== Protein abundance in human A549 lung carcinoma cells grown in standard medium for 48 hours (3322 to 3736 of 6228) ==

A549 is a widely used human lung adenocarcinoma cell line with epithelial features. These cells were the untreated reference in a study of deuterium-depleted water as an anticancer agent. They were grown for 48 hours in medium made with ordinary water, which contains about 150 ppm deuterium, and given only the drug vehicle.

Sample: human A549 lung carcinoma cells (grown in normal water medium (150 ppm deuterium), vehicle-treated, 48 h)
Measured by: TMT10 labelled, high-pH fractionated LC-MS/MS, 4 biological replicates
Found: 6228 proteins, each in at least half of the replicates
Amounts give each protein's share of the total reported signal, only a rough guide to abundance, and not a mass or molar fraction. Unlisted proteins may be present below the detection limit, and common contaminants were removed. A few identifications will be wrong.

Gene,Accession,Protein name,Amount (ppm)
RIOX1,Q9H6W3,Ribosomal oxygenase 1,52
MSI2/MSI1,Q96DH6,RNA-binding protein Musashi homolog 2,52
EZH2,Q15910,Histone-lysine N-methyltransferase EZH2,52
TCIRG1,Q13488,V-type proton ATPase 116 kDa subunit a 3,52
SFSWAP,Q12872,"Splicing factor, suppressor of white-apricot homolog",52
SRXN1,Q9BYN0,Sulfiredoxin-1,52
AKAP17A,Q02040,A-kinase anchor protein 17A,52
AAR2,Q9Y312,Protein AAR2 homolog,52
CBX4,O00257,E3 SUMO-protein ligase CBX4,51
COMMD4,Q9H0A8,COMM domain-containing protein 4,51
CWC25,Q9NXE8,Pre-mRNA-splicing factor CWC25 homolog,51
EXOSC4,Q9NPD3,Exosome complex component RRP41,51
GINS2,Q9Y248,DNA replication complex GINS protein PSF2,51
TMEM126A,Q9H061,Transmembrane protein 126A,51
LZTFL1,Q9NQ48,Leucine zipper transcription factor-like protein 1,51
PITHD1,Q9GZP4,PITH domain-containing protein 1,51
MICAL2,O94851,[F-actin]-monooxygenase MICAL2,51
SSR4,P51571,Translocon-associated protein subunit delta,51
AP3M1,Q9Y2T2,AP-3 complex subunit mu-1,51
FGD6,Q6ZV73,"FYVE, RhoGEF and PH domain-containing protein 6",51
KDM2A,Q9Y2K7,Lysine-specific demethylase 2A,51
MSTO1,Q9BUK6,Protein misato homolog 1,51
NDUFB11,Q9NX14,"NADH dehydrogenase [ubiquinone] 1 beta subcomplex subunit 11, mitochondrial",51
INCENP,Q9NQS7,Inner centromere protein,51
ATP6V1G1,O75348,V-type proton ATPase subunit G 1,51
APOO,Q9BUR5,MICOS complex subunit MIC26,51
HARS2,P49590,"Histidine--tRNA ligase, mitochondrial",51
SHC1,P29353,SHC-transforming protein 1,51
FDFT1,P37268,Squalene synthase,51
PON3,Q15166,Serum paraoxonase/lactonase 3,51
ASCC1,Q8N9N2,Activating signal cointegrator 1 complex subunit 1,51
PBRM1,Q86U86,Protein polybromo-1,51
RIPK2,O43353,Receptor-interacting serine/threonine-protein kinase 2,50
APTX,Q7Z2E3,Aprataxin,50
SELENOS,Q9BQE4,Selenoprotein S,50
ARHGAP5,Q13017,Rho GTPase-activating protein 5,50
DENND10/DENND10P1,Q8TCE6,DENN domain-containing protein 10,50
SNUPN,O95149,Snurportin-1,50
DCTPP1,Q9H773,dCTP pyrophosphatase 1,50
NUP43,Q8NFH3,Nucleoporin Nup43,50
PTPN9,P43378,Tyrosine-protein phosphatase non-receptor type 9,50
DNAJB2,P25686,DnaJ homolog subfamily B member 2,50
IFT74,Q96LB3,Intraflagellar transport protein 74 homolog,50
COPS7A,Q9UBW8,COP9 signalosome complex subunit 7a,50
CROT,Q9UKG9,Peroxisomal carnitine O-octanoyltransferase,50
GCSH,P23434,"Glycine cleavage system H protein, mitochondrial",50
HMGN4,O00479,High mobility group nucleosome-binding domain-containing protein 4,50
EMC8,O43402,ER membrane protein complex subunit 8,50
TCAF1,Q9Y4C2,TRPM8 channel-associated factor 1,50
SLC30A1,Q9Y6M5,Proton-coupled zinc antiporter SLC30A1,50
BCAR3,O75815,Breast cancer anti-estrogen resistance protein 3,50
MRPL57,Q9BQC6,Large ribosomal subunit protein mL63,50
CUSTOS,Q96C57,Protein CUSTOS,50
DHX32,Q7L7V1,Putative pre-mRNA-splicing factor ATP-dependent RNA helicase DHX32,50
SLC38A10,Q9HBR0,Solute carrier family 38 member 10,50
PHC2,Q8IXK0,Polyhomeotic-like protein 2,50
ADISSP,Q9GZN8,Adipose-secreted signaling protein,50
MICAL1,Q8TDZ2,[F-actin]-monooxygenase MICAL1,49
TLK2,Q86UE8,Serine/threonine-protein kinase tousled-like 2,49
FBN2,P35556,Fibrillin-2,49
ZNHIT6,Q9NWK9,Box C/D snoRNA protein 1,49
CEP131,Q9UPN4,Centrosomal protein of 131 kDa,49
METTL16,Q86W50,RNA N(6)-adenosine-methyltransferase METTL16,49
SMARCD1,Q96GM5,SWI/SNF-related matrix-associated actin-dependent regulator of chromatin subfamily D member 1,49
CAV2,P51636,Caveolin-2,49
ACBD6,Q9BR61,Acyl-CoA-binding domain-containing protein 6,49
POM121/POM121C,Q96HA1,Nuclear envelope pore membrane protein POM 121,49
MRPL15,Q9P015,Large ribosomal subunit protein uL15m,49
CSNK1D,P48730,Casein kinase I isoform delta,49
BCL10,O95999,B-cell lymphoma/leukemia 10,49
FN1,P02751,Fibronectin,49
ZMIZ1/ZMIZ2,Q9ULJ6,Zinc finger MIZ domain-containing protein 1,49
L1RE1,Q9UN81,LINE-1 retrotransposable element ORF1 protein,49
CWC15,Q9P013,Spliceosome-associated protein CWC15 homolog,49
PALM,O75781,Paralemmin-1,49
PDCD10,Q9BUL8,Programmed cell death protein 10,49
TMEM11,P17152,"Transmembrane protein 11, mitochondrial",49
RMDN3,Q96TC7,Regulator of microtubule dynamics protein 3,49
GTF2B,Q00403,Transcription initiation factor IIB,49
PHF14,O94880,PHD finger protein 14,49
MYADM,Q96S97,Myeloid-associated differentiation marker,49
WDR45B,Q5MNZ6,WD repeat domain phosphoinositide-interacting protein 3,49
KAT7,O95251,Histone acetyltransferase KAT7,49
FAM169A,Q9Y6X4,Soluble lamin-associated protein of 75 kDa,49
SULT1A4/SULT1A3/SULT1A1/…,P0DMN0,Sulfotransferase 1A4,49
MT2A/MT1G,P02795,Metallothionein-2,49
TRIM33,Q9UPN9,E3 ubiquitin-protein ligase TRIM33,49
CDS2,O95674,Phosphatidate cytidylyltransferase 2,49
SAAL1,Q96ER3,Protein SAAL1,49
ANKRD17,O75179,Ankyrin repeat domain-containing protein 17,49
TBC1D23,Q9NUY8,TBC1 domain family member 23,49
TBCC,Q15814,Tubulin-specific chaperone C,48
RER1,O15258,Protein RER1,48
MRPS21,P82921,Small ribosomal subunit protein bS21m,48
REEP4,Q9H6H4,Receptor expression-enhancing protein 4,48
LYN,P07948,Tyrosine-protein kinase Lyn,48
CHM,P24386,Rab proteins geranylgeranyltransferase component A 1,48
Q6ZSR9,Q6ZSR9,Uncharacterized protein FLJ45252,48
CROCC,Q5TZA2,Rootletin,48
NDUFB7,P17568,NADH dehydrogenase [ubiquinone] 1 beta subcomplex subunit 7,48
GNAI1,P63096,Guanine nucleotide-binding protein G(i) subunit alpha-1,48
DPYSL5,Q9BPU6,Dihydropyrimidinase-related protein 5,48
NQO2,P16083,Ribosyldihydronicotinamide dehydrogenase [quinone],48
TRIP6,Q15654,Thyroid receptor-interacting protein 6,48
MRPL42,Q9Y6G3,Large ribosomal subunit protein mL42,48
FTL,P02792,Ferritin light chain,48
ACP2,P11117,Lysosomal acid phosphatase,48
RRAGC,Q9HB90,Ras-related GTP-binding protein C,48
PKN1,Q16512,Serine/threonine-protein kinase N1,48
YTHDF1,Q9BYJ9,YTH domain-containing family protein 1,48
LSM8,O95777,U6 snRNA-associated Sm-like protein LSm8,48
PM20D2,Q8IYS1,Xaa-Arg dipeptidase,48
RABGEF1,Q9UJ41,Rab5 GDP/GTP exchange factor,48
BECN1,Q14457,Beclin-1,48
YIPF3,Q9GZM5,Protein YIPF3,48
PCCA,P05165,"Propionyl-CoA carboxylase alpha chain, mitochondrial",48
SNAP29,O95721,Synaptosomal-associated protein 29,48
BUD23,O43709,18S rRNA (guanine-N(7))-methyltransferase,48
CCNB2,O95067,G2/mitotic-specific cyclin-B2,48
WRN,Q14191,Bifunctional 3'-5' exonuclease/ATP-dependent helicase WRN,48
TRIM26,Q12899,Tripartite motif-containing protein 26,48
NES,P48681,Nestin,48
COG4,Q9H9E3,Conserved oligomeric Golgi complex subunit 4,48
MMGT1,Q8N4V1,ER membrane protein complex subunit 5,48
PRAG1,Q86YV5,Inactive tyrosine-protein kinase PRAG1,48
UBE2D3,P61077,Ubiquitin-conjugating enzyme E2 D3,48
STRIP1,Q5VSL9,Striatin-interacting protein 1,48
SOAT1,P35610,Sterol O-acyltransferase 1,48
KYAT3,Q6YP21,Kynurenine--oxoglutarate transaminase 3,48
STXBP4,Q6ZWJ1,Syntaxin-binding protein 4,48
RHOF,Q9HBH0,Rho-related GTP-binding protein RhoF,48
CMTR1,Q8N1G2,Cap-specific mRNA (nucleoside-2'-O-)-methyltransferase 1,47
EP400,Q96L91,E1A-binding protein p400,47
CCDC97,Q96F63,Coiled-coil domain-containing protein 97,47
ABLIM1,O14639,Actin-binding LIM protein 1,47
PPP4R1,Q8TF05,Serine/threonine-protein phosphatase 4 regulatory subunit 1,47
HDDC3,Q8N4P3,"Guanosine-3',5'-bis(diphosphate) 3'-pyrophosphohydrolase MESH1",47
PSMG2,Q969U7,Proteasome assembly chaperone 2,47
CDYL,Q9Y232,Chromodomain Y-like protein,47
TSC22D2,O75157,TSC22 domain family protein 2,47
EXOC3,O60645,Exocyst complex component 3,47
NCK1,P16333,SH2/SH3 adapter protein NCK1,47
MRPL4,Q9BYD3,Large ribosomal subunit protein uL4m,47
GTF3C5,Q9Y5Q8,General transcription factor 3C polypeptide 5,47
DNAJC5,Q9H3Z4,DnaJ homolog subfamily C member 5,47
FTSJ1,Q9UET6,tRNA (cytidine(32)/guanosine(34)-2'-O)-methyltransferase,47
NT5DC3,Q86UY8,5'-nucleotidase domain-containing protein 3,47
DVL2,O14641,Segment polarity protein dishevelled homolog DVL-2,47
AKT1S1,Q96B36,Proline-rich AKT1 substrate 1,47
COG6,Q9Y2V7,Conserved oligomeric Golgi complex subunit 6,47
GSPT2,Q8IYD1,Eukaryotic peptide chain release factor GTP-binding subunit ERF3B,47
GNAQ,P50148,Guanine nucleotide-binding protein G(q) subunit alpha,47
TOE1,Q96GM8,Target of EGR1 protein 1,47
DECR2,Q9NUI1,"Peroxisomal 2,4-dienoyl-CoA reductase [(3E)-enoyl-CoA-producing]",47
NSUN5,Q96P11,28S rRNA (cytosine-C(5))-methyltransferase,47
CLEC3B,P05452,Tetranectin,47
HIF1AN,Q9NWT6,Hypoxia-inducible factor 1-alpha inhibitor,47
GADD45GIP1,Q8TAE8,Large ribosomal subunit protein mL64,47
CHURC1,Q8WUH1,Protein Churchill,47
PDCD4,Q53EL6,Programmed cell death protein 4,47
SLAIN2,Q9P270,SLAIN motif-containing protein 2,46
TIMM13,Q9Y5L4,Mitochondrial import inner membrane translocase subunit Tim13,46
MMTAG2,Q9BU76,Multiple myeloma tumor-associated protein 2,46
ABHD14B,Q96IU4,Putative protein-lysine deacylase ABHD14B,46
LRRC8C,Q8TDW0,Volume-regulated anion channel subunit LRRC8C,46
BAZ2A,Q9UIF9,Bromodomain adjacent to zinc finger domain protein 2A,46
FUCA2,Q9BTY2,Plasma alpha-L-fucosidase,46
EPS8,Q12929,Epidermal growth factor receptor kinase substrate 8,46
RDH14,Q9HBH5,Retinol dehydrogenase 14,46
TELO2,Q9Y4R8,Telomere length regulation protein TEL2 homolog,46
CPT2,P23786,"Carnitine O-palmitoyltransferase 2, mitochondrial",46
SLIT3,O75094,Slit homolog 3 protein,46
VTI1B,Q9UEU0,Vesicle transport through interaction with t-SNAREs homolog 1B,46
TARS2,Q9BW92,"Threonine--tRNA ligase, mitochondrial",46
HTRA1,Q92743,Serine protease HTRA1,46
METTL14,Q9HCE5,N(6)-adenosine-methyltransferase non-catalytic subunit METTL14,46
MRPS12,O15235,Small ribosomal subunit protein uS12m,46
BABAM2,Q9NXR7,BRISC and BRCA1-A complex member 2,46
C1D,Q13901,Nuclear nucleic acid-binding protein C1D,46
SCD,O00767,Stearoyl-CoA desaturase,46
UIMC1,Q96RL1,BRCA1-A complex subunit RAP80,46
NHERF2,Q15599,Na(+)/H(+) exchange regulatory cofactor NHE-RF2,45
FBXO17,Q96EF6,F-box only protein 17,45
PPP3R1,P63098,Calcineurin subunit B type 1,45
GLCE,O94923,D-glucuronyl C5-epimerase,45
DCP1B,Q8IZD4,mRNA-decapping enzyme 1B,45
RPL7L1,Q6DKI1,Ribosomal protein uL30-like,45
RSRC2,Q7L4I2,Arginine/serine-rich coiled-coil protein 2,45
TERF2IP,Q9NYB0,Telomeric repeat-binding factor 2-interacting protein 1,45
ASCC2,Q9H1I8,Activating signal cointegrator 1 complex subunit 2,45
RAVER1,Q8IY67,Ribonucleoprotein PTB-binding 1,45
VPS25,Q9BRG1,Vacuolar protein-sorting-associated protein 25,45
HAUS7,Q99871,HAUS augmin-like complex subunit 7,45
CASP7,P55210,Caspase-7,45
LENG8,Q96PV6,Leukocyte receptor cluster member 8,45
CA8,P35219,Carbonic anhydrase-related protein,45
SLC29A1,Q99808,Equilibrative nucleoside transporter 1,45
PLEKHA1,Q9HB21,Pleckstrin homology domain-containing family A member 1,45
TM9SF1,O15321,Transmembrane 9 superfamily member 1,45
METTL1,Q9UBP6,tRNA (guanine-N(7)-)-methyltransferase,45
METTL2B,Q6P1Q9,tRNA N(3)-cytidine methyltransferase METTL2B,45
PDLIM2,Q96JY6,PDZ and LIM domain protein 2,45
EPDR1,Q9UM22,Mammalian ependymin-related protein 1,45
NAT1,P18440,Arylamine N-acetyltransferase 1,45
MICALL1,Q8N3F8,MICAL-like protein 1,45
PHLDA3,Q9Y5J5,Pleckstrin homology-like domain family A member 3,45
SAMD4B,Q5PRF9,Protein Smaug homolog 2,45
FXN,Q16595,"Frataxin, mitochondrial",44
MT-CO2,P00403,Cytochrome c oxidase subunit 2,44
RAD18,Q9NS91,E3 ubiquitin-protein ligase RAD18,44
MAPK3,P27361,Mitogen-activated protein kinase 3,44
YJU2,Q9BW85,Splicing factor YJU2,44
RPA3,P35244,Replication protein A 14 kDa subunit,44
SMARCD2,Q92925,SWI/SNF-related matrix-associated actin-dependent regulator of chromatin subfamily D member 2,44
PURB,Q96QR8,Transcriptional regulator protein Pur-beta,44
DCBLD1,Q8N8Z6,"Discoidin, CUB and LCCL domain-containing protein 1",44
UBXN7,O94888,UBX domain-containing protein 7,44
EDC3,Q96F86,Enhancer of mRNA-decapping protein 3,44
DNAJB14,Q8TBM8,DnaJ homolog subfamily B member 14,44
PAK1IP1,Q9NWT1,p21-activated protein kinase-interacting protein 1,44
WDR62,O43379,WD repeat-containing protein 62,44
LDAH,Q9H6V9,Lipid droplet-associated hydrolase,44
NOC4L,Q9BVI4,Nucleolar complex protein 4 homolog,44
LNPK,Q9C0E8,Endoplasmic reticulum junction formation protein lunapark,44
GET4,Q7L5D6,Golgi to ER traffic protein 4 homolog,44
SPOUT1,Q5T280,28S rRNA (uridine-N(3))-methyltransferase,44
RWDD4,Q6NW29,RWD domain-containing protein 4,44
ZFP91,Q96JP5,E3 ubiquitin-protein ligase ZFP91,44
CCDC80,Q76M96,Coiled-coil domain-containing protein 80,44
PPP2R5C,Q13362,Serine/threonine-protein phosphatase 2A 56 kDa regulatory subunit gamma isoform,44
OTUD4,Q01804,OTU domain-containing protein 4,44
MFF,Q9GZY8,Mitochondrial fission factor,44
STX12,Q86Y82,Syntaxin-12,44
CASKIN2,Q8WXE0,Caskin-2,44
TMEM209,Q96SK2,Transmembrane protein 209,44
NME3,Q13232,Nucleoside diphosphate kinase 3,44
BRAP,Q7Z569,BRCA1-associated protein,44
PEX14,O75381,Peroxisomal membrane protein PEX14,44
TESC,Q96BS2,Calcineurin B homologous protein 3,44
BMI1,P35226,Polycomb complex protein BMI-1,44
VPS50,Q96JG6,Syndetin,44
ANAPC5,Q9UJX4,Anaphase-promoting complex subunit 5,44
RIN1,Q13671,Ras and Rab interactor 1,44
FAM3C,Q92520,Protein FAM3C,44
ARK2N,Q96B23,Protein ARK2N,44
PPP4C,P60510,Serine/threonine-protein phosphatase 4 catalytic subunit,43
ASAP1,Q9ULH1,"Arf-GAP with SH3 domain, ANK repeat and PH domain-containing protein 1",43
DYNC2H1,Q8NCM8,Cytoplasmic dynein 2 heavy chain 1,43
ZFHX3,Q15911,Zinc finger homeobox protein 3,43
ILVBL,A1L0T0,2-hydroxyacyl-CoA lyase 2,43
AKAP10,O43572,"A-kinase anchor protein 10, mitochondrial",43
ISCA1,Q9BUE6,"Iron-sulfur cluster assembly 1 homolog, mitochondrial",43
PAM16,Q9Y3D7,Mitochondrial import inner membrane translocase subunit TIM16,43
ELOVL5,Q9NYP7,Very long chain fatty acid elongase 5,43
PRPF38A,Q8NAV1,Pre-mRNA-splicing factor 38A,43
LARS2,Q15031,"Leucine--tRNA ligase, mitochondrial",43
UBE2E1,P51965,Ubiquitin-conjugating enzyme E2 E1,43
UXT,Q9UBK9,Protein UXT,43
PAXX,Q9BUH6,Protein PAXX,43
LDLR,P01130,Low-density lipoprotein receptor,43
TUBB4A,P04350,Tubulin beta-4A chain,43
TSPYL5,Q86VY4,Testis-specific Y-encoded-like protein 5,43
CDC123,O75794,Translation initiation factor eIF2 assembly protein,43
SPRYD4,Q8WW59,SPRY domain-containing protein 4,43
NTMT1,Q9BV86,N-terminal Xaa-Pro-Lys N-methyltransferase 1,43
PPIH,O43447,Peptidyl-prolyl cis-trans isomerase H,43
ODR4,Q5SWX8,Protein odr-4 homolog,43
ETNK1,Q9HBU6,Ethanolamine kinase 1,43
RAB4A,P20338,Ras-related protein Rab-4A,43
EMSY,Q7Z589,BRCA2-interacting transcriptional repressor EMSY,43
UNG,P13051,Uracil-DNA glycosylase,43
TOMM22,Q9NS69,Mitochondrial import receptor subunit TOM22 homolog,43
ABT1,Q9ULW3,Activator of basal transcription 1,43
TRUB1,Q8WWH5,Pseudouridylate synthase TRUB1,43
FRYL,O94915,Protein furry homolog-like,43
STAM,Q92783,Signal transducing adapter molecule 1,43
REPS1,Q96D71,RalBP1-associated Eps domain-containing protein 1,43
B4GALT1,P15291,"Beta-1,4-galactosyltransferase 1",43
NOL9,Q5SY16,Polynucleotide 5'-hydroxyl-kinase NOL9,43
TRAM1,Q15629,Translocating chain-associated membrane protein 1,42
IRF2BPL,Q9H1B7,Probable E3 ubiquitin-protein ligase IRF2BPL,42
TUSC3,Q13454,Dolichyl-diphosphooligosaccharide--protein glycosyltransferase subunit TUSC3,42
ORC5,O43913,Origin recognition complex subunit 5,42
TMEM165,Q9HC07,Putative divalent cation/proton antiporter TMEM165,42
XPO4,Q9C0E2,Exportin-4,42
PLEK2,Q9NYT0,Pleckstrin-2,42
GPRIN3,Q6ZVF9,G protein-regulated inducer of neurite outgrowth 3,42
CHD2,O14647,Chromodomain-helicase-DNA-binding protein 2,42
TNRC6B,Q9UPQ9,Trinucleotide repeat-containing gene 6B protein,42
CAMLG,P49069,Guided entry of tail-anchored proteins factor CAMLG,42
NRBP1,Q9UHY1,Nuclear receptor-binding protein,42
PNISR,Q8TF01,Arginine/serine-rich protein PNISR,42
RGS10,O43665,Regulator of G-protein signaling 10,42
LENG1,Q96BZ8,Leukocyte receptor cluster member 1,42
ARIH2,O95376,E3 ubiquitin-protein ligase ARIH2,42
CASP3,P42574,Caspase-3,42
MAPK14,Q16539,Mitogen-activated protein kinase 14,42
SLC25A20,O43772,Mitochondrial carnitine/acylcarnitine carrier protein,42
IFT81,Q8WYA0,Intraflagellar transport protein 81 homolog,42
SP3,Q02447,Transcription factor Sp3,42
VTI1A,Q96AJ9,Vesicle transport through interaction with t-SNAREs homolog 1A,42
IGF2,P01344,Insulin-like growth factor 2,42
CD99,P14209,CD99 antigen,42
UFM1,P61960,Ubiquitin-fold modifier 1,42
UNK,Q9C0B0,RING finger protein unkempt homolog,42
MTX3,Q5HYI7,Metaxin-3,42
FNBP1,Q96RU3,Formin-binding protein 1,42
TDRD3,Q9H7E2,Tudor domain-containing protein 3,42
TERF2,Q15554,Telomeric repeat-binding factor 2,42
MIEN1,Q9BRT3,Migration and invasion enhancer 1,42
TOPBP1,Q92547,DNA topoisomerase 2-binding protein 1,42
HDDC2,Q7Z4H3,5'-deoxynucleotidase HDDC2,42
CST3,P01034,Cystatin-C,41
RIPK1,Q13546,Receptor-interacting serine/threonine-protein kinase 1,41
EP300,Q09472,Histone acetyltransferase p300,41
FHIP2A,Q5W0V3,FHF complex subunit HOOK interacting protein 2A,41
EPM2AIP1,Q7L775,EPM2A-interacting protein 1,41
MPI,P34949,Mannose-6-phosphate isomerase,41
NOP9,Q86U38,Nucleolar protein 9,41
BRD8,Q9H0E9,Bromodomain-containing protein 8,41
DICER1,Q9UPY3,Endoribonuclease Dicer,41
AFF4,Q9UHB7,AF4/FMR2 family member 4,41
ORMDL2/ORMDL1,Q53FV1,ORM1-like protein 2,41
HINT2,Q9BX68,Adenosine 5'-monophosphoramidase HINT2,41
CLP1,Q92989,Polyribonucleotide 5'-hydroxyl-kinase Clp1,41
MGLL,Q99685,Monoglyceride lipase,41
INTS1,Q8N201,Integrator complex subunit 1,41
SLC25A4,P12235,ADP/ATP translocase 1,41
TMEM70,Q9BUB7,"Transmembrane protein 70, mitochondrial",41
TRIM21,P19474,E3 ubiquitin-protein ligase TRIM21,41
PPP1CC,P36873,Serine/threonine-protein phosphatase PP1-gamma catalytic subunit,41
FMNL2,Q96PY5,Formin-like protein 2,41
COX17,Q14061,Cytochrome c oxidase copper chaperone,41
NSMCE4A,Q9NXX6,Non-structural maintenance of chromosomes element 4 homolog A,41
ADD3,Q9UEY8,Gamma-adducin,41
PCCB,P05166,"Propionyl-CoA carboxylase beta chain, mitochondrial",41
STEEP1,Q9H5V9,STING ER exit protein,41
UBL4A,P11441,Ubiquitin-like protein 4A,41
CSNK1G1/CSNK1G3,Q9HCP0,Casein kinase I isoform gamma-1,41
PAXBP1,Q9Y5B6,PAX3- and PAX7-binding protein 1,41
CRELD2,Q6UXH1,Protein disulfide isomerase CRELD2,41
TBC1D2B,Q9UPU7,TBC1 domain family member 2B,40
ANO10,Q9NW15,Anoctamin-10,40
EHD3,Q9NZN3,EH domain-containing protein 3,40
LPGAT1,Q92604,Acyl-CoA:lysophosphatidylglycerol acyltransferase 1,40
MCRIP1,C9JLW8,Mapk-regulated corepressor-interacting protein 1,40
C19orf47,Q8N9M1,Uncharacterized protein C19orf47,40
INTS2,Q9H0H0,Integrator complex subunit 2,40
MRPS18A,Q9NVS2,Large ribosomal subunit protein mL66,40
DCUN1D5,Q9BTE7,DCN1-like protein 5,40
EIF1AD,Q8N9N8,Probable RNA-binding protein EIF1AD,40
CCNT1,O60563,Cyclin-T1,40
CDK9,P50750,Cyclin-dependent kinase 9,40
ZFC3H1,O60293,Zinc finger C3H1 domain-containing protein,40
PROSER2,Q86WR7,Proline and serine-rich protein 2,40
DOCK9,Q9BZ29,Dedicator of cytokinesis protein 9,40
ZC3H13,Q5T200,Zinc finger CCCH domain-containing protein 13,40
SPC24,Q8NBT2,Kinetochore protein Spc24,40
PAAF1,Q9BRP4,Proteasomal ATPase-associated factor 1,40
TPD52L1,Q16890,Tumor protein D53,40
STARD7,Q9NQZ5,"StAR-related lipid transfer protein 7, mitochondrial",40
SELENOF,O60613,Selenoprotein F,40
DDRGK1,Q96HY6,DDRGK domain-containing protein 1,40
SYNE2,Q8WXH0,Nesprin-2,40
DAP,P51397,Death-associated protein 1,40
PTDSS1,P48651,Phosphatidylserine synthase 1,40
CBS,P35520,Cystathionine beta-synthase,40
ATP2C1,P98194,Calcium-transporting ATPase type 2C member 1,40
RHOT2,Q8IXI1,Mitochondrial Rho GTPase 2,40
BCL2L1,Q07817,Bcl-2-like protein 1,40
CDCA2,Q69YH5,Cell division cycle-associated protein 2,40
MTCH1,Q9NZJ7,Mitochondrial carrier homolog 1,40
HDAC7,Q8WUI4,Histone deacetylase 7,40
FHL3,Q13643,Four and a half LIM domains protein 3,40
COL4A2,P08572,Collagen alpha-2(IV) chain,40
POLR2J/POLR2J3/POLR2J2,P52435,DNA-directed RNA polymerase II subunit RPB11-a,40
PCDH9,Q9HC56,Protocadherin-9,40
FOSL2,P15408,Fos-related antigen 2,40
RMDN1,Q96DB5,Regulator of microtubule dynamics protein 1,40
DSC2/DSC3,Q02487,Desmocollin-2,40
TSSC4,Q9Y5U2,U5 small nuclear ribonucleoprotein TSSC4,39
XPR1,Q9UBH6,Solute carrier family 53 member 1,39
GCC1,Q96CN9,GRIP and coiled-coil domain-containing protein 1,39
CAAP1,Q9H8G2,Caspase activity and apoptosis inhibitor 1,39
CDKN2AIPNL,Q96HQ2,CDKN2AIP N-terminal-like protein,39
NAA30,Q147X3,N-alpha-acetyltransferase 30,39
DMAP1,Q9NPF5,DNA methyltransferase 1-associated protein 1,39
NDUFV3,P56181,"NADH dehydrogenase [ubiquinone] flavoprotein 3, mitochondrial",39
ALDH1A3,P47895,Retinaldehyde dehydrogenase 3,39
NCOA7,Q8NI08,Nuclear receptor coactivator 7,39
ZC3H8,Q8N5P1,Zinc finger CCCH domain-containing protein 8,39
FCF1,Q9Y324,rRNA-processing protein FCF1 homolog,39
POFUT1,Q9H488,GDP-fucose protein O-fucosyltransferase 1,39
PNMA2,Q9UL42,Paraneoplastic antigen Ma2,39
RCOR3,Q9P2K3,REST corepressor 3,39
GNPDA2,Q8TDQ7,Glucosamine-6-phosphate deaminase 2,39
PRKACB,P22694,cAMP-dependent protein kinase catalytic subunit beta,39
NAA16,Q6N069,"N-alpha-acetyltransferase 16, NatA auxiliary subunit",39
LAMP2,P13473,Lysosome-associated membrane glycoprotein 2,39
TRAPPC3,O43617,Trafficking protein particle complex subunit 3,39
SCAF8,Q9UPN6,SR-related and CTD-associated factor 8,39
ARHGAP18,Q8N392,Rho GTPase-activating protein 18,39
CCZ1/CCZ1B,P86791,Vacuolar fusion protein CCZ1 homolog,39
LGALS3BP,Q08380,Galectin-3-binding protein,39
STK38L,Q9Y2H1,Serine/threonine-protein kinase 38-like,39
SLC39A7,Q92504,Zinc transporter SLC39A7,39
PIK3C3,Q8NEB9,Phosphatidylinositol 3-kinase catalytic subunit type 3,39
NUMB,P49757,Protein numb homolog,39
WRNIP1,Q96S55,ATPase WRNIP1,39
UAP1,Q16222,UDP-N-acetylhexosamine pyrophosphorylase,39
DDI2,Q5TDH0,Protein DDI1 homolog 2,39
ACTR1B,P42025,Beta-centractin,39
NEB,P20929,Nebulin,39
L2HGDH,Q9H9P8,"L-2-hydroxyglutarate dehydrogenase, mitochondrial",39
WDR4,P57081,tRNA (guanine-N(7)-)-methyltransferase non-catalytic subunit WDR4,39